Rattus norvegicus Lrrtm1, Leucine-rich repeat transmembrane neuronal protein 1

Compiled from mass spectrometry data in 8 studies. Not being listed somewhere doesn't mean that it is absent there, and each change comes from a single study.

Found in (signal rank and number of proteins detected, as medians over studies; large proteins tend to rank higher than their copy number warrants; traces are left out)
* frontal cortex	rank 2600 of 6700 (1 study)
* hippocampus	rank 2700 of 5600 (5 studies, 2000 to 3100)
* lateral septum	rank 2600 of 3800 (1 study)
* medial amygdala	rank 3100 of 4500 (1 study)